# Syt2 Synaptotagmin-2 in Mus musculus [P46097]

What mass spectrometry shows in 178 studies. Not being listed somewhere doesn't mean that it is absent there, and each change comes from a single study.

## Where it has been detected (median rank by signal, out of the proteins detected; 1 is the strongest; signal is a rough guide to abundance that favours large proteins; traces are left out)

* cerebellum; no. 150 of 3600 (11 studies, middle half 120 to 210)
* brainstem; no. 230 of 5000 (2 studies, 180 to 280)
* spinal cord; no. 190 of 3300 (6 studies, 130 to 260)
* Purkinje cells; no. 200 of 2600 (1 study)
* hippocampal neurons; no. 830 of 8000 (1 study)
* ventral tegmental area; no. 540 of 3200 (1 study)
* midbrain; no. 720 of 5100 (1 study)
* thalamus; no. 780 of 5200 (2 studies, 590 to 980)
* brain; no. 940 of 4700 (44 studies, middle half 670 to 1600)
* ventral mesencephalon; no. 560 of 1500 (1 study)
* hypothalamus; no. 1100 of 5000 (8 studies, middle half 840 to 1200)
* cortex; no. 1200 of 5400 (2 studies, 890 to 1400)
* frontal cortex; no. 1200 of 5400 (2 studies, 830 to 1600)
* mixed forebrain culture; no. 980 of 3300 (1 study)
* medial forebrain bundle; no. 710 of 1500 (1 study)
* dentate gyrus; no. 1400 of 4700 (1 study)
* corpus callosum; no. 1400 of 5100 (2 studies, 1400 to 1500)
* cerebral cortex; no. 1400 of 5000 (13 studies, middle half 800 to 2300)
* hippocampal CA pyramidal cell layer; no. 1300 of 3800 (1 study)
* hippocampus; no. 1500 of 4500 (35 studies, middle half 1100 to 2000)
* nucleus accumbens; no. 880 of 1500 (3 studies, 800 to 2000)
* striatum; no. 1700 of 5400 (8 studies, middle half 730 to 2000)
* forebrain; no. 1700 of 4700 (2 studies, 850 to 2500)
* neural retina; no. 2200 of 6200 (2 studies, 2000 to 2400)
* motor cortex; no. 1300 of 2100 (1 study)
* dorsal root ganglion; no. 2500 of 7900 (3 studies, 2300 to 4400)
* MIN6 cells; no. 2900 of 8300 (1 study)
* retina; no. 2200 of 4800 (7 studies, 1400 to 2600)
* prefrontal cortex; no. 2600 of 5600 (4 studies, 1400 to 3500)
* pancreatic islets; no. 3200 of 8400 (3 studies, 2600 to 3700)
* cultured hippocampal neurons; no. 2500 of 4400 (1 study)
* brain endothelial cells; no. 3100 of 6400 (2 studies, 2400 to 3800)
* microglia; no. 3200 of 6700 (2 studies, 2600 to 3900)
* dentate gyrus granule cell layer; no. 2500 of 3700 (1 study)
* lung tumor; no. 3000 of 4400 (1 study)
* sciatic nerve; no. 3700 of 6700 (4 studies, 3100 to 4700)
* astrocytes; no. 3600 of 6200 (1 study)
* colon; no. 5100 of 9400 (2 studies, 3700 to 6400)
* mini-oocytes; no. 4200 of 6000 (1 study)
* spinal cord macrophages; no. 5400 of 8400 (1 study)

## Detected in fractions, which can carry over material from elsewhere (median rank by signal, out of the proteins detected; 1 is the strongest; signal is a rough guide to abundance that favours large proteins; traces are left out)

* striatum, synaptosomes; no. 49 of 7800 (1 study)
* cerebellum, synaptic membranes; no. 170 of 3000 (1 study)
* brain, RNA-bound proteins (XRNAX); no. 95 of 670 (1 study)
* inferior colliculus, synaptosome-enriched P2 fraction; no. 270 of 4700 (1 study)
* spinal cord, insoluble fraction; no. 300 of 3800 (1 study)
* brain and spinal cord, myelin; no. 330 of 4400 (1 study)
* hippocampus, autophagic vesicles; no. 240 of 1800 (1 study)
* brain, mitochondria; no. 400 of 2700 (2 studies, 350 to 450)
* brain, synaptosomes; no. 370 of 1800 (1 study)
* brain, extracellular vesicles; no. 350 of 1300 (3 studies, 130 to 370)
* brain, synaptoneurosomes; no. 650 of 4300 (1 study)
* striatum, synaptic membranes; no. 630 of 2400 (1 study)
* synaptosomes; no. 710 of 3000 (1 study)
* cerebral cortex, synaptosomes; no. 1200 of 8100 (1 study)
* hippocampus, synaptosomes; no. 1600 of 8100 (1 study)
* cerebral cortex, synaptoneurosomes; no. 2000 of 8600 (1 study)
* cerebral cortex, cytosol; no. 2000 of 8200 (1 study)

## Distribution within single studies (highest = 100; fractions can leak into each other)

* skeletal muscle 100, cerebellum 77, liver 65, telencephalon 39, down to kidney 27
* brain 100, kidney 7, liver 6
* brain 100, liver 11, kidney 9
* brain 100, large intestine 5
* dorsal spinal cord 100, dorsal root ganglion 6, sciatic nerve 3, paw skin 3
* cerebellum 100, tectum 55, striatum 18, frontal cortex 17, down to olfactory bulb 6

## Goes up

* Lamp2a knockout vs wild type [cortex and hippocampus of mouse brain]: 2.5-fold (n=3)
* 4 weeks vs 1 week of age [brain of C57BL/6J mice]: 8.7-fold (n=9)
* spared nerve injury vs sham surgery, 7 days after [sciatic nerve of 12-week-old female mice]: 1.9-fold (n=6)
* spared nerve injury vs sham surgery, 7 days after [sciatic nerve of 12-week-old male mice]: 1.9-fold (n=6)
* spared nerve injury vs sham surgery, 7 days after [sciatic nerve of 4-week-old male mice]: 1.8-fold (n=6)

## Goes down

* APP NL-G-F knock-in vs wild type, 6 months old [CD11b-positive microglia isolated from cerebrum of mice]: 3.7-fold (n=3)
* Mfn2 knockout vs control, at 8 weeks [YFP-high sorted Purkinje neurons of mice]: 1.6-fold (n=3)
* Oat knockout vs heterozygous [retina of Oat mutant mouse line]: 1.7-fold (n=4)

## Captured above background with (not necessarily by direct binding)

* anti-RBM5 mouse antibody pull-down vs no-antibody control, wild type [brain tissue of wild-type and R6/2 Huntington's disease model mice, co-immunoprecipitation]: 2.8-fold (n=4)

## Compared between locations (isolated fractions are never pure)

* isolated brain endothelial cells vs full brain tissue [Mus musculus]: 15-fold lower (n=4)
* cerebellum vs hippocampus, males [Mus musculus synaptic membranes]: 8.8-fold higher (n=4)
* cerebellum vs frontal cortex [Mus musculus]: 5.7-fold higher (n=8)
* dentate gyrus granule cells vs CA pyramidal cells [Mus musculus]: 3.5-fold lower (n=2)
* dorsal spinal cord vs dorsal root ganglia [Mus musculus]: 16-fold higher (n=6)
* cranial vs spinal motor neurons, both untreated at 0 h [Mus musculus]: 2.6-fold higher (n=2)
* heart vs skeletal muscle [Mus musculus]: 3-fold lower (n=4)
* hippocampus vs cerebral cortex [Mus musculus]: 2.1-fold lower (n=16)
* kidney vs brain [Mus musculus]: 14-fold lower (n=2)
* kidney vs brain [Mus musculus]: 11-fold lower (n=2)
* liver vs kidney [Mus musculus]: 2.2-fold higher (n=4)
* liver vs brain [Mus musculus]: 17-fold lower (n=2)
* liver vs brain [Mus musculus]: 9.3-fold lower (n=2)
* telencephalon vs cerebellum [Mus musculus]: 1.8-fold lower (n=4)

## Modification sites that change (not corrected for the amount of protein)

* T125 phosphorylation (P46097): low dose SKF vs vehicle [striatum of mice]: quantified only in vehicle (n=4)